Title: Succinate--CoA ligase (Suclg2) in Rattus norvegicus [F1LPV8]

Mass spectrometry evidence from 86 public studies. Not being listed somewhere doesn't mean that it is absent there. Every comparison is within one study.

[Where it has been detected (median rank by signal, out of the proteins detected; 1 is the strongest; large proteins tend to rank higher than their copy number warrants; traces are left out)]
• kidney tubules; rank 99 of 5900 (1 study)
• right atrium; rank 160 of 5700 (1 study)
• glomerulus; rank 170 of 6200 (1 study)
• left atrium; rank 170 of 5600 (1 study)
• right ventricle; rank 170 of 5300 (1 study)
• left ventricle; rank 180 of 5400 (1 study)
• kidney; rank 220 of 6200 (4 studies, 110 to 260)
• liver; rank 220 of 3600 (8 studies, middle half 210 to 230)
• heart left ventricle; rank 220 of 3300 (5 studies, 87 to 330)
• heart; rank 240 of 3200 (10 studies, middle half 200 to 280)
• NR8383 cells; rank 460 of 6000 (1 study)
• R28 cells; rank 400 of 4200 (1 study)
• atrial cardiomyocytes; rank 410 of 4400 (1 study)
• colon; rank 280 of 1800 (1 study)
• cardiomyocytes; rank 450 of 4000 (3 studies, 380 to 590)
• neurointermediate lobe of pituitary; rank 620 of 7400 (2 studies, 600 to 640)
• cardiomyocyte-neuron co-culture; rank 360 of 2500 (1 study)
• primary hepatocytes; rank 350 of 2200 (1 study)
• liver microtissues; rank 250 of 880 (1 study)
• INS-1E cells; rank 710 of 6300 (2 studies, 390 to 1000)
• oligodendrocyte precursor cells; rank 530 of 3400 (1 study)
• RCS cells; rank 550 of 3400 (1 study)
• lung; rank 900 of 7600 (2 studies, 880 to 930)
• INS-1 cells; rank 750 of 5000 (1 study)
• prostate; rank 720 of 3900 (1 study)
• medial prefrontal cortex; rank 800 of 4500 (1 study)
• primitive heart tube; rank 1200 of 7100 (1 study)
• cerebellum molecular layer; rank 1000 of 5100 (1 study)
• cerebellar white matter; rank 1000 of 4900 (1 study)
• bone marrow mesenchymal stromal cells; rank 1400 of 7300 (1 study)
• heart primordium; rank 1400 of 7200 (1 study)
• bronchoalveolar lavage fluid; rank 570 of 1100 (1 study)
• cardiac fibroblasts; rank 920 of 2800 (1 study)
• spermatocytes; rank 1200 of 4300 (1 study)
• Sertoli cells; rank 1200 of 4400 (1 study)
• skeletal muscle; rank 1100 of 3400 (1 study)
• medial amygdala; rank 1200 of 4500 (1 study)
• frontal cortex; rank 1500 of 5800 (2 studies, 950 to 2100)
• submandibular gland; rank 1400 of 4700 (1 study)
• hippocampus; rank 1400 of 4400 (9 studies, middle half 1100 to 1700)
• trigeminal ganglion; rank 1500 of 4800 (1 study)
• cochlea; rank 950 of 2000 (1 study)
• ovary; rank 1000 of 2400 (1 study)
• thymus; rank 1400 of 3800 (1 study)
• cultured neuronal cells; rank 1800 of 6300 (1 study)
• spinal dorsal horn; rank 930 of 1700 (1 study)
• spermatids; rank 1500 of 4200 (1 study)
• testis; rank 1600 of 4400 (2 studies, 1400 to 1700)
• visual cortex; rank 1000 of 1900 (1 study)
• cortical neurons; rank 1700 of 4700 (1 study)
• neocortex; rank 1400 of 3300 (1 study)
• nucleus accumbens; rank 2000 of 5900 (2 studies, 1900 to 2200)
• spinal cord; rank 2200 of 6700 (2 studies, 2000 to 2300)
• brain; rank 1700 of 3600 (4 studies, 1600 to 1900)
• astrocytes; rank 2000 of 3700 (1 study)
• PC12 cells; rank 2200 of 3900 (1 study)
• cerebral cortex; rank 2200 of 3900 (1 study)

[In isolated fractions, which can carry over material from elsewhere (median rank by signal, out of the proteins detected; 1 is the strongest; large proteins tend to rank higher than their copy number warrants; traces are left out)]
• kidney, mitochondria; rank 44 of 810 (1 study)
• right ventricle, mitochondria; rank 150 of 2500 (1 study)
• INS-1E cells, membranes; rank 360 of 9300 (1 study)
• heart, mitochondria; rank 150 of 790 (1 study)
• outer renal cortex, depleted of abundant proteins; rank 270 of 1500 (1 study)
• frontal cortex, synaptosomes; rank 760 of 6700 (1 study)
• juxtamedullary renal cortex, depleted of abundant proteins; rank 380 of 1500 (1 study)
• hippocampus, synaptoneurosomes; rank 770 of 3800 (1 study)
• liver, microsomes; rank 1100 of 5400 (1 study)
• INS-1E cells, nucleus; rank 2400 of 9300 (1 study)

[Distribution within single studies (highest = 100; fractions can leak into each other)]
• kidney 100, lung 17, skeletal muscle 12, testis 7
• kidney 100, liver 88, testis 14, brain 13
• fractions of INS-1E cells: membranes 100, whole 33, nucleus 10, cytoplasm 1

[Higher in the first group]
• hippocampus of 8.5-month-old male rats; NHE6 knockout vs wild type: 1.3x (n=7)
• membrane-enriched fraction of rat L6 myoblast cell line differentiated into myotubes; 3 days of differentiation vs undifferentiated myoblasts: 1.3x (n=3)
• membrane-enriched fraction of rat L6 myoblast cell line differentiated into myotubes; 7-day myotubes vs undifferentiated myoblasts: 2.1x (n=3)

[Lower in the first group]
• heart tissue of rats; myocardial infarction vs sham operation, 15 days after operation: 1.7x (n=3)

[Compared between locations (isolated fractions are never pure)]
• Rattus norvegicus; brain vs liver: 6.3x lower (n=3)
• Rattus norvegicus; cardiac fibroblasts vs cardiomyocytes: 2.2x lower (n=3)
• Rattus norvegicus INS-1E cells; cytoplasm vs total lysate: 74x lower (n=3)
• Rattus norvegicus INS-1E cells; membrane fraction vs total lysate: 2.5x higher (n=3)
• Rattus norvegicus INS-1E cells; nucleus vs total lysate: 3.2x lower (n=3)
• Rattus norvegicus; tubules vs glomeruli, after ex vivo perifusion: 2.4x higher (n=3)
• heart tissue of rats; left atrium vs left ventricle: 1.5x lower (n=3)
• Rattus norvegicus; lung vs kidney: 6.3x lower (n=4)
• Rattus norvegicus; leg muscle vs kidney: 7.4x lower (n=4)
• Rattus norvegicus; testis vs kidney: 13x lower (n=4)
• Rattus norvegicus; testis vs liver: 5.4x lower (n=3)